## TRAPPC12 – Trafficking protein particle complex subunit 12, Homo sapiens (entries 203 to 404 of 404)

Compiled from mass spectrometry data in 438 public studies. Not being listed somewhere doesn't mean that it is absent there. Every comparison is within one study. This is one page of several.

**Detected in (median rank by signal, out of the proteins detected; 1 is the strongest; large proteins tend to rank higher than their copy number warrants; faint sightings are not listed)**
• OCI-AML3 cells  rank 3300 of 5200 (2 studies, 2900 to 3600)
• mesenchymal stem cells  rank 3800 of 6900 (2 studies, 3000 to 4500)
• SKM-1 cells  rank 3500 of 6000 (1 study)
• cortical organoids  rank 3400 of 5400 (2 studies, 3300 to 3400)
• SH-SY5Y cells  rank 4100 of 8000 (10 studies, middle half 3400 to 4500)
• umbilical vein endothelial cells  rank 3600 of 6200 (2 studies, 3100 to 4000)
• MOLM-13 cells  rank 4000 of 7600 (2 studies, 3700 to 4300)
• LS1034 cells  rank 4100 of 7900 (1 study)
• right atrium  rank 3300 of 5200 (1 study)
• U2OS cells  rank 4100 of 7600 (7 studies, 3700 to 5800)
• cervical squamous cell carcinoma cells  rank 3700 of 6300 (1 study)
• entorhinal cortex  rank 3200 of 4800 (1 study)
• MDA-MB-231 cells  rank 3800 of 6500 (10 studies, middle half 3300 to 4300)
• KCNR cells  rank 4400 of 8700 (1 study)
• HPAC cells  rank 3700 of 6100 (1 study)
• HMC3 cells  rank 4200 of 8200 (1 study)
• enteroids  rank 3700 of 6300 (1 study)
• PSN1 cells  rank 4400 of 8900 (1 study)
• SW1990 cells  rank 3900 of 7000 (1 study)
• vertebra  rank 3600 of 5700 (1 study)
• fibroblasts (Homo sapiens with Murine respirovirus)  rank 4000 of 7300 (1 study)
• OCI-AML5 cells  rank 3600 of 5900 (1 study)
• H1299 cells  rank 4100 of 7500 (2 studies, 3900 to 4300)
• Mast97 cells  rank 4400 of 8700 (1 study)
• SIG-M5 cells  rank 3600 of 5800 (1 study)
• SUM159PT cells  rank 3800 of 6400 (3 studies, 3200 to 3900)
• SD-1 cells  rank 3600 of 5700 (1 study)
• NB1 cells  rank 4400 of 8300 (2 studies, 4200 to 4500)
• metastatic pancreatic ductal adenocarcinoma tumor  rank 4000 of 7000 (1 study)
• 22Rv1 cells  rank 3900 of 6700 (3 studies, 3900 to 4000)
• prostate cancer cells  rank 4700 of 9600 (1 study)
• Ishikawa cells  rank 4000 of 6800 (1 study)
• HMy2.C1R cells  rank 4200 of 7700 (1 study)
• prostate cancer organoids  rank 4000 of 7100 (1 study)
• PC-3 cells  rank 4200 of 7600 (3 studies, 3800 to 4700)
• double-positive cells  rank 3700 of 5800 (1 study)
• craniopharyngioma  rank 3500 of 5300 (1 study)
• HAP1 cells  rank 4100 of 7200 (8 studies, middle half 3400 to 4400)
• HepG2 cells  rank 4300 of 7800 (11 studies, middle half 3300 to 4800)
• NCI-H1568 cells  rank 4100 of 7200 (1 study)
• PL-21 cells  rank 3700 of 5700 (1 study)
• WM239A cells  rank 4100 of 7200 (1 study)
• perirhinal cortex  rank 3400 of 4900 (1 study)
• liver spheroids  rank 3800 of 5900 (1 study)
• neurons  rank 3700 of 5800 (1 study)
• left atrium  rank 3600 of 5300 (1 study)
• iPSC-derived myoblasts  rank 3700 of 5700 (1 study)
• SW620 cells  rank 4100 of 7000 (2 studies, 3800 to 4400)
• iPSC-derived astrocytes (Homo sapiens with JC polyomavirus)  rank 4300 of 7600 (1 study)
• MEG-01 cells  rank 4200 of 7300 (2 studies, 4100 to 4300)
• U251 cells  rank 4000 of 6600 (2 studies, 3800 to 4300)
• mobilized peripheral blood CD34+ cells  rank 4500 of 8300 (1 study)
• ML-2 cells  rank 3800 of 5800 (1 study)
• SW480 cells  rank 4600 of 8500 (3 studies, 2800 to 5900)
• OE33 cells  rank 3700 of 5500 (1 study)
• BT-20 cells  rank 4500 of 8100 (1 study)
• SK-N-BE(2) cells  rank 4100 of 6800 (2 studies, 4000 to 4100)
• VL-17A cells  rank 3900 of 6100 (1 study)
• embryoid bodies  rank 4200 of 7200 (1 study)
• skin organoid epidermis  rank 4200 of 7100 (1 study)
• MCF10A cells  rank 4300 of 7400 (3 studies, 3900 to 4500)
• myocardium  rank 3900 of 6000 (1 study)
• leukemic stem/progenitor cells  rank 4400 of 7800 (1 study)
• GSC456 glioblastoma stem cells  rank 4200 of 7000 (1 study)
• HEL92.1.7 cells  rank 3800 of 5800 (1 study)
• BE(2)-C cells  rank 4300 of 7400 (1 study)
• bronchial epithelial cells  rank 3700 of 5500 (1 study)
• glioblastoma cells  rank 4300 of 7200 (3 studies, 3900 to 5500)
• memory T cells  rank 3800 of 5500 (1 study)
• hippocampal graft (Homo sapiens with Mus musculus)  rank 4400 of 7600 (1 study)
• MCF-7 cells  rank 4400 of 7400 (10 studies, middle half 3600 to 4600)
• iPSC-derived cardiac cells  rank 4200 of 6800 (1 study)
• IMR-90 cells  rank 4400 of 7500 (1 study)
• A2780 cells  rank 4500 of 7600 (2 studies, 4300 to 4600)
• pelvis bone marrow  rank 3800 of 5500 (1 study)
• jejunal mucosa  rank 4100 of 6400 (1 study)
• white matter  rank 4300 of 6900 (1 study)
• HUVEC  rank 4500 of 7500 (4 studies, 3100 to 5100)
• PLB-985 cells  rank 4000 of 5900 (1 study)
• KG-1 cells  rank 4000 of 6000 (1 study)
• BJ-5ta cells  rank 4200 of 6400 (1 study)
• PANC-1 cells  rank 4400 of 7200 (4 studies, 2800 to 4500)
• 293T cells  rank 4500 of 7600 (1 study)
• A-498 cells  rank 4500 of 7400 (1 study)
• EOL-1 cells  rank 4000 of 5900 (1 study)
• Calu-3 cells (Homo sapiens with Severe acute respiratory syndrome coronavirus 2)  rank 4500 of 7500 (2 studies, 3800 to 5300)
• midbrain organoids  rank 4100 of 6300 (1 study)
• HEK293 cells  rank 4600 of 7600 (20 studies, middle half 3900 to 4900)
• OVCAR-8 cells  rank 4100 of 6000 (1 study)
• peripheral blood leukemia cells  rank 3900 of 5600 (1 study)
• liver endothelial cells  rank 4800 of 8400 (1 study)
• CD8+ CAR-T cells  rank 4200 of 6400 (1 study)
• 293T cells (Homo sapiens with Severe acute respiratory syndrome coronavirus 2)  rank 4600 of 7600 (1 study)
• GP2d cells  rank 4200 of 6200 (1 study)
• intestinal organoid monolayers (Homo sapiens with microbial community)  rank 4200 of 6300 (1 study)
• HL-60 cells  rank 4000 of 5700 (3 studies, 3400 to 4100)
• RKO cells  rank 4500 of 7200 (2 studies, 4300 to 4700)
• germinal vesicle oocytes  rank 4100 of 6000 (1 study)
• dermal fibroblasts  rank 4300 of 6400 (3 studies, 3600 to 4500)
• pancreatic neuroendocrine neoplasm  rank 4500 of 7000 (1 study)
• Huh7 cells  rank 5100 of 9000 (4 studies, 4200 to 5900)
• esophagus  rank 4200 of 6000 (1 study)
• A431 cells  rank 4800 of 7900 (1 study)
• hESC-derived organoids  rank 4600 of 7200 (1 study)
• SK-MEL-2 cells  rank 4900 of 8000 (1 study)
• LPS141 cells  rank 4400 of 6600 (1 study)
• SK-MEL-147 cells  rank 4800 of 8000 (1 study)
• LNCaP cells  rank 4700 of 7600 (2 studies, 4100 to 5400)
• blood outgrowth endothelial cells  rank 5000 of 8300 (1 study)
• H441 cells  rank 4700 of 7600 (1 study)
• lung endothelial cells  rank 5000 of 8500 (1 study)
• cardiac organoids  rank 4500 of 6600 (1 study)
• kidney endothelial cells  rank 5100 of 8500 (1 study)
• NCI-H1975 cells  rank 4900 of 7900 (1 study)
• cardiac endothelial cells  rank 5100 of 8400 (1 study)
• KYSE-270 cells  rank 5000 of 8300 (1 study)
• aortic endothelial cells  rank 5200 of 8600 (1 study)
• BLM cells  rank 4900 of 7700 (1 study)
• brain endothelial cells  rank 5200 of 8500 (1 study)
• colon goblet cells  rank 4600 of 6800 (1 study)
• AML cells  rank 4600 of 6600 (1 study)
• colorectal tumor  rank 5600 of 10000 (1 study)
• cholangiocytes  rank 4900 of 7500 (1 study)
• Huh7 cells (Homo sapiens with Severe acute respiratory syndrome coronavirus 2)  rank 4900 of 7600 (1 study)
• CD34+ hematopoietic stem/progenitor cells  rank 4800 of 7000 (1 study)
• transplanted colon organoids  rank 4700 of 6700 (1 study)
• 1BR3-hTERT cells  rank 5000 of 7400 (1 study)
• NCI-H2030 cells  rank 5200 of 7900 (1 study)
• colon organoids  rank 5100 of 7500 (1 study)
• neural progenitor cells  rank 5000 of 7300 (3 studies, 3800 to 5200)
• ovarian tumor  rank 5300 of 8100 (2 studies, 4600 to 6100)
• Flp-In T-REx 293 cells  rank 5500 of 8300 (1 study)
• head and neck squamous cell carcinoma tumor  rank 5900 of 9200 (1 study)
• SW1463 cells  rank 6000 of 8600 (1 study)
• T-REx-293 cells  rank 6200 of 8900 (1 study)

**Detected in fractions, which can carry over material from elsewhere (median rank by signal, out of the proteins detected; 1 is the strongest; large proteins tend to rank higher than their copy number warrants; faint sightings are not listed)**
• SK-N-AS cells, plasma membrane  rank 1100 of 4400 (1 study)
• metastatic melanoma tissue, extracellular vesicles  rank 1700 of 6000 (1 study)

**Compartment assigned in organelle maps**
• cytosol (UniProt gives endoplasmic reticulum and nucleus)  NCI-H1568 cells, NCI-H2009 cells
• cytosol, including cytoskeleton (UniProt gives endoplasmic reticulum and nucleus)  HCC827 cells
• endoplasmic reticulum/sarcoplasmic reticulum  iPSC-CMs

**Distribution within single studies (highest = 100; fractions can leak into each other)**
• TT cells 100, COR-L24 cells 97, KYSE-270 cells 46, SU.86.86 cells 26
• Panc 10.05 cells 100, MIA PaCa-2 cells 83, PANC-1 cells 75, AsPC-1 cells 74, down to SW1990 cells 37
• fractions of neural stem cells: cytosol 100, whole 89, nucleus 45

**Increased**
• 22Rv1 prostate cancer cells vs benign RWPE-1 cells, both in MEM, in human 22Rv1 prostate cancer cells vs human RWPE-1 benign prostate epithelial cells: 1.9x (n=3)
• 14 days of differentiation (PBS) vs undifferentiated, in human neural stem cells differentiated in culture for 14 days vs human neural stem cells in culture: 1.5x (n=3)
• day 7 of neuronal induction vs undifferentiated iPSCs, in human iPSC-derived cells carrying doxycycline-inducible NGN2, cultured feeder-free: 1.5x (n=3)
• day 14 of neuronal induction vs undifferentiated iPSCs, in human iPSC-derived cells carrying doxycycline-inducible NGN2, cultured feeder-free: 1.6x (n=3)
• day 8 vs day 0 of neuronal induction, 3D culture, in human ReNcell neural stem cells differentiated into neurons: 1.4x (n=2)
• day 18 vs day 0 of neuronal induction, 3D culture, in human ReNcell neural stem cells differentiated into neurons: 1.5x (n=2)
• differentiated vs undifferentiated, wild type, in human SH-SY5Y neuroblastoma cells: 1.5x (n=3)
• MZ1-resistant vs parental, in human SUM159 breast cancer cells: 2.1x (n=4)

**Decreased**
• EBV infection (4 days) vs uninfected, in primary B cells isolated from human peripheral blood and cultured: 1.3x (n=3)
• EBV infection (7 days) vs uninfected, in primary B cells isolated from human peripheral blood and cultured: 1.4x (n=3)
• invasive carcinoma vs FOXJ1-negative epithelium, in laser-microdissected epithelial cells from human fallopian tube lesions and high-grade serous carcinoma: 1.6x (n=6)
• CB039 (24 h) vs DMSO, in human HCT-116 colon cancer cells: 1.5x (n=4)
• DMAG-17 (3 days) vs untreated, in proliferative early-passage human IMR90 lung fibroblasts: 1.6x (n=3)
• day 7 of differentiation vs day 0 iPSCs, in human Ff-I01 iPSCs differentiated into hepatocyte-like cells in 2D culture: 1.9x (n=3)
• day 9 of differentiation vs day 0 iPSCs, in human Ff-I01 iPSCs differentiated into hepatocyte-like cells in 2D culture: 1.8x (n=3)
• day 11 of differentiation vs day 0 iPSCs, in human Ff-I01 iPSCs differentiated into hepatocyte-like cells in 2D culture: 1.8x (n=3)
• day 13 of differentiation vs day 0 iPSCs, in human Ff-I01 iPSCs differentiated into hepatocyte-like cells in 2D culture: 1.7x (n=3); this study has 2 more such comparisons
• imatinib-resistant ImR vs parental K562, both drug-free, in human K562 chronic myeloid leukemia cells and their imatinib-resistant derivative ImR: 1.3x (n=4)

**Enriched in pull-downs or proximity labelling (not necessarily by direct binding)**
• PIH1D1 BioID vs EGFP BioID, starvation, in streptavidin pull-downs of BioID-labelled proteins from human Flp-In T-REx 293 cells: quantified only in PIH1D1 starved (n=3)
• RIPK2-miniTurbo pull-down vs GFP-miniTurbo, both DMSO, in streptavidin pull-downs of miniTurbo proximity labelling in human Flp-In T-REx 293 cells: 2.8x (n=3)

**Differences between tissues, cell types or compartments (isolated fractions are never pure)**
• nucleus vs cytosol, resting cells, in Homo sapiens CD4+ T cells: 4.9x lower (n=3)
• membrane/organelle fraction vs cytosol, resting cells, in Homo sapiens CD4+ T cells: 2.5x lower (n=3)
• HLE cells vs PH5CH hepatocytes, in Homo sapiens: 1.8x higher (n=3)
• liver sinusoidal endothelial cells vs hepatocytes, in Homo sapiens: 2.4x higher (n=3)
• nucleus vs whole cell input, in human neural stem cells: 1.9x lower (n=4)
• nucleus vs cytosol, in human neural stem cells: 2.2x lower (n=4)

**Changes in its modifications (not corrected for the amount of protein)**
• S182 phosphorylation (Q8WVT3): 30 min anti-IgM stimulation vs unstimulated, both with DMSO solvent, in human BL-2 Burkitt lymphoma cells: 1.5x higher (n=2)
• S182 phosphorylation (Q8WVT3): 10% serum (10 min) vs untreated, in human BT-474 cells: 3.3x higher (n=4)
• S182 phosphorylation (Q8WVT3): 10% serum (10 min) vs untreated, in human cardiac myocytes (HCM) in culture: 4.3x higher (n=4)
• S182 phosphorylation (Q8WVT3): VEGFA (15 min) vs untreated, in human coronary artery endothelial cells in culture: 7.4x higher (n=4)
• S182 phosphorylation (Q8WVT3): 10% serum (10 min) vs untreated, in human DLD-1 cells: 9.8x higher (n=4)
• S182 phosphorylation (Q8WVT3): MRTX1257 (24 h) vs DMSO, in human NCI-H358 lung cancer cells: 2.2x lower (n=4)
• S182 phosphorylation (Q8WVT3): MRTX1257 (72 h) vs DMSO, in human NCI-H358 lung cancer cells: 1.7x lower (n=4)
• S182 phosphorylation (Q8WVT3): 10% serum (10 min) vs untreated, in human HaCaT cells: 3.4x higher (n=4)
• S182 phosphorylation (Q8WVT3): 14H SGK inhibitor vs DMSO, both with IGF1, in human HEK293 cells: 2.8x higher (n=3)
• S182 phosphorylation (Q8WVT3): 10% serum (10 min) vs untreated, in human HepG2 cells: 4.4x higher (n=4)
• S182 phosphorylation (Q8WVT3): 10% serum (10 min) vs untreated, in human ML-1 cells: 4.1x higher (n=4)
• S182 phosphorylation (Q8WVT3): vvDD-IL2 vaccinia virus infection vs mock, in human PANC-1 pancreatic carcinoma cells: 1.3x higher (n=4)
• S182 phosphorylation (Q8WVT3): SCF (8 min) vs untreated, in human skin-derived mast cells cultured from skin: quantified only in SCF 8 min (n=3)
• S182 phosphorylation (Q8WVT3): SCF (30 min) vs untreated, in human skin-derived mast cells cultured from skin: quantified only in SCF 30 min (n=3)
• S182 phosphorylation (Q8WVT3): SCF (8 min) vs untreated, in human skin-derived mast cells cultured from foreskin tissue: quantified only in SCF 8 min (n=3)
• S182 phosphorylation (Q8WVT3): SCF (30 min) vs untreated, in human skin-derived mast cells cultured from foreskin tissue: quantified only in SCF 30 min (n=3)
• S184 phosphorylation (Q8WVT3): MitoQ vs untreated, in human BE(2)-C MYCN-amplified neuroblastoma cells: 3x higher (n=3)
• S184 phosphorylation (Q8WVT3): DPI vs untreated, in human BE(2)-C MYCN-amplified neuroblastoma cells: 3.7x higher (n=3)
• S184 phosphorylation (Q8WVT3): 10% serum (10 min) vs untreated, in human BT-474 cells: 19x lower (n=4)
• S184 phosphorylation (Q8WVT3): 10% serum (10 min) vs untreated, in human DLD-1 cells: 40x lower (n=4)
• S184 phosphorylation (Q8WVT3): Salmonella infection (30 min) vs uninfected, in human HCT116 cells: 1.9x higher (n=3)
• S184 phosphorylation (Q8WVT3): Salmonella infection (2 h) vs uninfected, in human HCT116 cells: 1.8x higher (n=3)
• S184 phosphorylation (Q8WVT3): advanced heart failure vs non-failing control, in left ventricle myocardium of adult humans: 1.7x higher (n=8)
• S184 phosphorylation (Q8WVT3): activation for 6 h vs unstimulated, in human Jurkat T cells: 1.6x lower (n=3)
• S184 phosphorylation (Q8WVT3): MRTX1257 (24 h) vs DMSO, in human MIA PaCa-2 pancreatic cancer cells: 1.3x higher (n=4)
• S184 phosphorylation (Q8WVT3): 10% serum (10 min) vs untreated, in human MIA PaCa-2 cells: 1.7x higher (n=4)
• S184 phosphorylation (Q8WVT3): cisplatin for 24 h vs untreated, V5-CT45 cells, in human OVCAR5 ovarian cancer cells: 1.7x lower (n=4)
• S276 phosphorylation (Q8WVT3): 10% serum (10 min) vs untreated, in human DLD-1 cells: 1.7x higher (n=4)
• S276 phosphorylation (Q8WVT3): GLP-1 (100 nM) vs buffer with 10 mM glucose, in human pancreatic islets from an organ donor: 8x lower (n=4)
• S276 phosphorylation (Q8WVT3): semaglutide (100 nM) vs buffer with 10 mM glucose, in human pancreatic islets from an organ donor: 3.7x lower (n=4)
• S276 phosphorylation (Q8WVT3): USP7 inhibitor (2 h) vs untreated, in human retinal pigment epithelial cells: 1.5x higher (n=3)
• S276 phosphorylation (Q8WVT3): 2 µM rosiglitazone vs solvent control, in differentiated human SGBS adipocytes at day 12: 1.9x higher (n=4)
• S78 phosphorylation (Q8WVT3): additional 10% serum (10 min) vs untreated, in human SU-DHL-4 cells: 24x higher (n=4)